**Homo sapiens SH3BGRL2 – SH3 domain-binding glutamic acid-rich-like protein 2 [Q9UJC5] (entries 1 to 172 of 345)**

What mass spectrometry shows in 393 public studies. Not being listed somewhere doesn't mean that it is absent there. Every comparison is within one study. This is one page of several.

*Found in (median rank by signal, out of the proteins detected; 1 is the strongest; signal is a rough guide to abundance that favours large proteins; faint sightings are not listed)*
KKU-100 cells; #76 of 130 (1 study)
platelets; #390 of 3100 (7 studies, 170 to 720)
intestinal organoid monolayers (Homo sapiens with microbial community); #670 of 6300 (1 study)
colorectal cancer organoids; #720 of 6400 (1 study)
IMR-90 cells; #880 of 7500 (1 study)
JJN-3 cells; #1100 of 8400 (1 study)
peripheral blood mononuclear cells; #960 of 6500 (2 studies, 270 to 1700)
frontal cortex; #760 of 3700 (5 studies, 680 to 1600)
medulla oblongata; #680 of 2900 (1 study)
dentate gyrus; #910 of 4900 (1 study)
blood platelets; #680 of 2600 (4 studies, 340 to 1500)
jejunal enteroids; #1100 of 6700 (1 study)
skin organoid epidermis; #1200 of 7100 (1 study)
cerebral cortex; #1000 of 5500 (5 studies, 800 to 1700)
jejunal enterocytes; #1100 of 6200 (1 study)
temporal lobe; #870 of 3800 (1 study)
parietal cortex; #860 of 3700 (1 study)
jejunal mucosa; #1200 of 6400 (1 study)
vagina (microbial community with Homo sapiens); #330 of 520 (1 study)
saliva; #440 of 820 (1 study)
meningioma; #730 of 2100 (1 study)
organotypic epidermis; #1300 of 6700 (1 study)
cerebellum; #1000 of 3800 (3 studies, 900 to 2400)
pancreatic ductal adenocarcinoma xenograft (Homo sapiens with Mus musculus); #870 of 2800 (1 study)
glomeruli; #1000 of 3800 (2 studies)
2-cell embryo; #1300 of 6100 (1 study)
sensorimotor cortex; #960 of 3200 (1 study)
middle temporal gyrus; #960 of 3200 (1 study)
occipital cortex; #1100 of 3800 (1 study)
semen; #730 of 1800 (1 study)
meninges; #870 of 2400 (1 study)
colon goblet cells; #1500 of 6800 (1 study)
hepatocyte-like cells; #1100 of 3300 (1 study)
white matter; #1000 of 3100 (4 studies, 690 to 1300)
sputum; #700 of 1400 (2 studies, 350 to 1000)
brainstem; #1200 of 4000 (1 study)
hESC-derived organoids; #1600 of 7200 (1 study)
premotor cortex; #1200 of 3700 (1 study)
germinal vesicle oocytes; #1600 of 6000 (1 study)
DLD-1 cells; #1700 of 6600 (5 studies, 1500 to 5200)
teratoma; #1200 of 3400 (1 study)
iPSC-derived midbrain dopaminergic neurons; #1800 of 6800 (2 studies, 1600 to 2000)
amniotic fluid cells; #1000 of 2200 (2 studies, 870 to 1200)
bronchoalveolar lavage fluid; #940 of 1900 (2 studies, 810 to 1100)
liver endothelial cells; #2000 of 8400 (1 study)
substantia nigra; #1600 of 5000 (2 studies, 620 to 2500)
exocrine pancreas; #1700 of 5800 (2 studies, 1500 to 1900)
glomerulus; #970 of 1900 (3 studies, 850 to 1000)
primary hepatocytes; #1700 of 5400 (2 studies, 1600 to 1800)
KCNR cells; #2200 of 8700 (1 study)
HT-29 cells; #2300 of 9100 (3 studies, 1600 to 2800)
anterior lens capsule; #1800 of 5500 (1 study)
brain; #1700 of 4900 (4 studies, 470 to 2700)
KM12 cells; #2000 of 6700 (1 study)
OE19 cells; #1400 of 3200 (1 study)
temporal cortex; #1800 of 5300 (1 study)
esophageal epithelium; #1200 of 2500 (1 study)
amygdala; #1000 of 1700 (1 study)
colorectal tumor; #1800 of 5100 (4 studies, 1100 to 2200)
prostate cancer cells; #2500 of 9600 (1 study)
BT-474 cells; #2000 of 6100 (3 studies, 1600 to 4000)
SW1463 cells; #2400 of 8600 (1 study)
high-grade glioma; #1800 of 4600 (1 study)
subcutaneous adipose tissue; #1900 of 4800 (2 studies, 1700 to 2000)
epidermis of skin equivalent; #1600 of 3700 (1 study)
lung endothelial cells; #2500 of 8500 (1 study)
iPSC-derived neurons; #2200 of 6800 (6 studies, 1000 to 5200)
thyroid gland; #1800 of 4100 (2 studies, 1500 to 2000)
tear fluid; #1500 of 3000 (5 studies, 950 to 2100)
kidney endothelial cells; #2600 of 8500 (1 study)
dorsolateral prefrontal cortex; #1500 of 2800 (1 study)
GP2d cells; #2200 of 6200 (1 study)
hepatic progenitor cells; #1600 of 3400 (1 study)
lung; #2300 of 6600 (2 studies, 1200 to 3400)
choroid plexus organoids; #2300 of 6300 (1 study)
pancreatic islets; #2100 of 5200 (2 studies, 1700 to 2400)
endometrium; #1800 of 4000 (1 study)
hepatocytes; #1900 of 4300 (6 studies, 1400 to 2400)
placenta; #1500 of 2500 (1 study)
brain endothelial cells; #2700 of 8500 (1 study)
occipital artery; #1900 of 4200 (1 study)
OPM-2 cells; #2700 of 8100 (1 study)
blood outgrowth endothelial cells; #2700 of 8300 (1 study)
MAST109 cells; #2800 of 8700 (1 study)
AGS cells; #2200 of 5300 (3 studies, 2000 to 2500)
cardiac endothelial cells; #2800 of 8400 (1 study)
breast; #2600 of 7300 (1 study)
endothelial colony forming cells; #2800 of 8300 (1 study)
HUVEC; #2700 of 7500 (4 studies, 1800 to 3600)
intestinal epithelial cell monolayers; #2300 of 5500 (1 study)
olfactory bulb; #1700 of 3000 (2 studies, 1500 to 2000)
LS180 cells; #3300 of 11000 (1 study)
liver; #2200 of 4900 (14 studies, middle half 1800 to 2700)
EBC-1 cells; #2600 of 7100 (1 study)
HepG2 cells; #2700 of 7200 (13 studies, middle half 2000 to 3500)
aortic endothelial cells; #2900 of 8600 (1 study)
trigeminal ganglion; #1500 of 2300 (1 study)
pancreas; #2500 of 6300 (2 studies, 890 to 4200)
Huh7 cells; #3100 of 9000 (4 studies, 2300 to 4500)
Flp-In 293 cells; #2800 of 7700 (1 study)
SW620 cells; #2300 of 5000 (4 studies, 1500 to 4200)
rectal cancer; #2100 of 4000 (1 study)
LS174T cells; #2300 of 4700 (2 studies, 1800 to 2700)
kidney; #2400 of 5200 (2 studies)
iPSC-derived dopaminergic neurons; #3100 of 8800 (1 study)
metastatic pancreatic ductal adenocarcinoma tumor; #2800 of 7000 (1 study)
HEL cells; #2500 of 5500 (1 study)
medulloblastoma tumor; #3100 of 8300 (1 study)
mobilized peripheral blood CD34+ cells; #3100 of 8300 (1 study)
Caco-2 cells (Homo sapiens with Severe acute respiratory syndrome coronavirus 2); #2400 of 5100 (4 studies, 940 to 2900)
NCI-H929 cells; #3200 of 8500 (1 study)
Caco-2 cells; #2400 of 4900 (6 studies, 210 to 3900)
Calu-3 cells (Homo sapiens with Severe acute respiratory syndrome coronavirus 2); #3000 of 7400 (4 studies, 1200 to 4900)
enteroids; #2800 of 6300 (1 study)
iris; #1800 of 2800 (1 study)
colon organoids; #2000 of 3300 (3 studies, 1500 to 3100)
Ishikawa cells; #2200 of 3900 (1 study)
prefrontal cortex; #2500 of 5100 (2 studies, 470 to 4600)
liver metastasis; #3000 of 7000 (1 study)
hepatocyte spheroids; #2000 of 3100 (1 study)
HPAF-II cells; #2100 of 3400 (2 studies, 1000 to 3200)
Mast97 cells; #3300 of 8700 (1 study)
hippocampal graft (Homo sapiens with Mus musculus); #3100 of 7600 (1 study)
Calu-3 cells; #3100 of 7400 (2 studies, 2800 to 3500)
cerebral organoids; #2800 of 6100 (5 studies, 1900 to 3800)
Capan-2 cells; #2600 of 4900 (1 study)
temporal artery; #2400 of 4200 (1 study)
DAOY cells; #2800 of 5900 (2 studies, 2800 to 2900)
esophagus; #2500 of 4700 (2 studies, 1600 to 3400)
myocardium; #2900 of 6000 (1 study)
hippocampus; #2400 of 4100 (2 studies, 2100 to 2700)
colon; #2600 of 4800 (3 studies, 2500 to 3200)
patient-derived tumoroids; #3000 of 6600 (1 study)
pancreatic duct-like organoids; #2700 of 5200 (2 studies, 2400 to 3000)
heart; #2500 of 4200 (1 study)
pancreatic cancer cell lines; #2200 of 3500 (1 study)
medulloblastoma; #3300 of 7700 (2 studies, 3100 to 3600)
H460 cells; #3100 of 6500 (1 study)
pancreatic tumor; #3500 of 8200 (2 studies, 3000 to 4000)
kidney organoids; #2300 of 3500 (1 study)
left ventricle; #3200 of 6700 (2 studies, 2900 to 3500)
mammary epithelial and breast cancer cell lines; #2600 of 4300 (1 study)
KM12L4a cells; #3000 of 5600 (1 study)
colon mucosa; #2700 of 4600 (2 studies, 2400 to 3000)
HPAC cells; #3200 of 6100 (1 study)
VL-17A cells; #3200 of 6100 (1 study)
Flp-In T-REx 293 cells; #3700 of 8300 (1 study)
SaOS-2 cells; #3400 of 7000 (1 study)
placenta barrier model; #3400 of 7000 (1 study)
iPSC-derived cardiomyocytes; #3300 of 6400 (4 studies, 2900 to 4100)
HT-1080 cells; #2900 of 5000 (1 study)
LS1034 cells; #3700 of 7900 (1 study)
kidney cortex; #3300 of 6200 (1 study)
umbilical vein endothelial cells; #3200 of 5900 (3 studies, 1500 to 3700)
LNCaP cells; #4000 of 8800 (1 study)
kidney tubulointerstitium; #3500 of 6800 (1 study)
MM.1S cells; #3300 of 6200 (2 studies, 2900 to 3800)
cortical organoids; #3300 of 6100 (1 study)
neural progenitor cells; #3700 of 7500 (2 studies, 3600 to 3800)
SU.86.86 cells; #3800 of 7900 (1 study)
MEG-01 cells; #3700 of 7300 (2 studies, 2900 to 4400)
adrenal gland; #3200 of 5600 (2 studies, 2400 to 4100)
SW480 cells; #3800 of 7900 (3 studies, 3600 to 4300)
NCI-H660 cells; #4200 of 9500 (1 study)
TT cells; #3900 of 8100 (1 study)
iPSC-derived cardiomyocyte differentiation culture; #2900 of 4400 (1 study)
H441 cells; #3900 of 7700 (2 studies, 3600 to 4200)
urinary bladder; #3000 of 4600 (1 study)
AsPC-1 cells; #3600 of 6700 (1 study)
midbrain organoids; #3500 of 6300 (1 study)
A431 cells; #3500 of 6200 (2 studies, 1700 to 5300)
KMS-34 cells; #3100 of 4700 (1 study)